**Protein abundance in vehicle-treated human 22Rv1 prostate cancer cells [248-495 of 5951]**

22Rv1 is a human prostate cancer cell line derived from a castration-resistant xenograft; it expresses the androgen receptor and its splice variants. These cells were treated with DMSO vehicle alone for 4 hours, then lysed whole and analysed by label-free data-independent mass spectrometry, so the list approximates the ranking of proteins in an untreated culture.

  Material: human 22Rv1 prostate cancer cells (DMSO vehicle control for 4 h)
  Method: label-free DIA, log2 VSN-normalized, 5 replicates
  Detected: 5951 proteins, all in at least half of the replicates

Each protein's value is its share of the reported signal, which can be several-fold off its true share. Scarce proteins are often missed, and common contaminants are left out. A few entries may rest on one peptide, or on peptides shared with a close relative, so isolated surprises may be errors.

248. RPN1  710 ppm
249. PARK7  700 ppm
250. EEF1D  700 ppm
251. MYL12B/MYL12A  700 ppm
252. RPL12  680 ppm
253. SFPQ  680 ppm
254. SRSF7  680 ppm
255. DDX17  670 ppm
256. ATP1A3  660 ppm
257. GSTO1  660 ppm
258. GART  660 ppm
259. HSPA4  650 ppm
260. MAGOHB  650 ppm
261. IMPDH2  650 ppm
262. SLC25A6  650 ppm
263. SLC25A11  650 ppm
264. DDX3Y  650 ppm
265. XRCC5  650 ppm
266. SLC12A2  650 ppm
267. PTBP1  650 ppm
268. MYL6  650 ppm
269. U2AF2  650 ppm
270. ATIC  640 ppm
271. LGALS1  640 ppm
272. H2BC26  640 ppm
273. YWHAQ  630 ppm
274. NEXN  630 ppm
275. CDK1  620 ppm
276. RPL26  620 ppm
277. PSMB1  620 ppm
278. PSMA6  620 ppm
279. ETFA  620 ppm
280. PAICS  620 ppm
281. CTPS1  620 ppm
282. NASP  620 ppm
283. PSMA7  610 ppm
284. H3-3A  610 ppm
285. PGAM5  610 ppm
286. RPL38  610 ppm
287. RPL3  600 ppm
288. RPL9  600 ppm
289. KPNB1  600 ppm
290. SF3B2  600 ppm
291. GLUD1  600 ppm
292. PABPN1  600 ppm
293. PDHA1  600 ppm
294. ECHS1  590 ppm
295. RPS4X  590 ppm
296. HSD17B10  590 ppm
297. MCM7  580 ppm
298. ACO2  580 ppm
299. SNRPB/SNRPN  580 ppm
300. CLIC1  580 ppm
301. PTGES3  580 ppm
302. MYH10  580 ppm
303. SNRPD2  580 ppm
304. ATP6V1A  570 ppm
305. SARNP  570 ppm
306. RAB5A  570 ppm
307. ATP5MF  570 ppm
308. PSAT1  570 ppm
309. EIF6  570 ppm
310. STOML2  560 ppm
311. PRDX4  560 ppm
312. AHNAK  560 ppm
313. FBL  560 ppm
314. ATP5PB  560 ppm
315. H2AZ1/H2AZ2  560 ppm
316. SLC3A2  560 ppm
317. ASNS  560 ppm
318. HDAC1  560 ppm
319. NRAS  560 ppm
320. EBP  550 ppm
321. HDGF  550 ppm
322. PAFAH1B3  550 ppm
323. TXNDC17  550 ppm
324. FABP5  550 ppm
325. SSBP1  550 ppm
326. SLC5A6  550 ppm
327. ALYREF  540 ppm
328. CCT5  540 ppm
329. GDI2  540 ppm
330. CCAR2  540 ppm
331. NDUFB10  540 ppm
332. MT-ATP6  540 ppm
333. MAP4  540 ppm
334. FEN1  530 ppm
335. RPN2  530 ppm
336. YBX3  530 ppm
337. LRPPRC  530 ppm
338. PTMA  530 ppm
339. CLTC  530 ppm
340. EIF1B  530 ppm
341. NAP1L4  530 ppm
342. APEX1  520 ppm
343. UBA1  520 ppm
344. FKBP3  520 ppm
345. RPL24  520 ppm
346. CYB5B  520 ppm
347. RCC1  510 ppm
348. HEXB  510 ppm
349. USP5  510 ppm
350. RPS27  510 ppm
351. AIFM1  510 ppm
352. TUBB8  500 ppm
353. SRSF6  500 ppm
354. EPHX1  500 ppm
355. CORO1B  500 ppm
356. LMNB2  500 ppm
357. HNRNPAB  500 ppm
358. RPS5  500 ppm
359. GTF2I  490 ppm
360. IDH2  490 ppm
361. CAPZB  490 ppm
362. SSRP1  490 ppm
363. PSMA1  490 ppm
364. NOP2  490 ppm
365. TBCB  490 ppm
366. UQCRFS1  490 ppm
367. HNRNPL  480 ppm
368. SUPT16H  480 ppm
369. RBM8A  480 ppm
370. SRM  480 ppm
371. CSE1L  480 ppm
372. CACYBP  480 ppm
373. UBE2I  470 ppm
374. UQCRC2  470 ppm
375. ALDH9A1  470 ppm
376. RRM1  470 ppm
377. MCCC2  470 ppm
378. PPP3CA  470 ppm
379. RPS24  470 ppm
380. PSMD11  470 ppm
381. PABPC1L  460 ppm
382. FDPS  460 ppm
383. NDUFV2  460 ppm
384. HYOU1  460 ppm
385. SFXN1  460 ppm
386. PSME3  460 ppm
387. MAGEA4  460 ppm
388. PPIAL4E/PPIAL4C/PPIAL4D/…  450 ppm
389. CAPZA1  450 ppm
390. USP14  450 ppm
391. COPZ1  450 ppm
392. DLST  450 ppm
393. MARS1  450 ppm
394. TOMM22  450 ppm
395. GMPS  450 ppm
396. SMARCA5  450 ppm
397. SBNO2  450 ppm
398. RAB2A  450 ppm
399. ESYT1  450 ppm
400. ARPC4  450 ppm
401. ATP5MG  450 ppm
402. PSMC1  450 ppm
403. MCM4  440 ppm
404. COX7A2  440 ppm
405. PFDN2  440 ppm
406. MRPL12  440 ppm
407. DDT  440 ppm
408. RCC2  440 ppm
409. HNRNPA0  440 ppm
410. PPP3CB  440 ppm
411. PRPF8  440 ppm
412. IDH3A  430 ppm
413. HADH  430 ppm
414. DCXR  430 ppm
415. CAD  430 ppm
416. ARF4  430 ppm
417. MCM3  430 ppm
418. EIF3I  430 ppm
419. TXNDC5  430 ppm
420. KHDRBS1  430 ppm
421. KIF5B  430 ppm
422. PSMA4  420 ppm
423. SYNGR2  420 ppm
424. SEC11A  420 ppm
425. DARS1  420 ppm
426. ACLY  420 ppm
427. UQCRB  420 ppm
428. MYBBP1A  420 ppm
429. MCM2  420 ppm
430. ACADM  420 ppm
431. RPS21  420 ppm
432. MAT2A  420 ppm
433. HSD17B4  420 ppm
434. DUT  420 ppm
435. EFTUD2  420 ppm
436. EIF3D  410 ppm
437. FUBP1  410 ppm
438. GLRX3  410 ppm
439. HP1BP3  410 ppm
440. CPT1A  410 ppm
441. PRPF19  410 ppm
442. PPP1CA  410 ppm
443. SRSF10  410 ppm
444. NDUFB11  410 ppm
445. CALM1/CALM2/CALM3  410 ppm
446. SF3B3  410 ppm
447. EZR  410 ppm
448. PSME1  400 ppm
449. DDB1  400 ppm
450. RPS11  400 ppm
451. LUC7L2  400 ppm
452. ECH1  400 ppm
453. RSL1D1  400 ppm
454. CALU  400 ppm
455. ATP2A2  400 ppm
456. SKP1  390 ppm
457. ACADVL  390 ppm
458. SDHB  390 ppm
459. API5  390 ppm
460. VPS35  390 ppm
461. PNP  390 ppm
462. PSMC2  380 ppm
463. ABHD11  380 ppm
464. CBX3  380 ppm
465. RNPEP  380 ppm
466. RPL21  380 ppm
467. ACAT1  380 ppm
468. GCN1  380 ppm
469. ATP6V1B2  380 ppm
470. PBK  380 ppm
471. PPP1CC  380 ppm
472. DAZAP1  380 ppm
473. PCBD1  380 ppm
474. DPM1  380 ppm
475. GGCT  380 ppm
476. PSPC1  380 ppm
477. EIF3B  380 ppm
478. NOP58  380 ppm
479. HACD3  380 ppm
480. RDX  370 ppm
481. MRTO4  370 ppm
482. ANP32A  370 ppm
483. RARS1  370 ppm
484. CDK2  370 ppm
485. HADHA  370 ppm
486. AARS1  370 ppm
487. CAPRIN1  370 ppm
488. ARCN1  370 ppm
489. HARS1  370 ppm
490. ACP1  370 ppm
491. DEK  370 ppm
492. SERBP1  370 ppm
493. DHX15  370 ppm
494. NUP210  370 ppm
495. GET3  370 ppm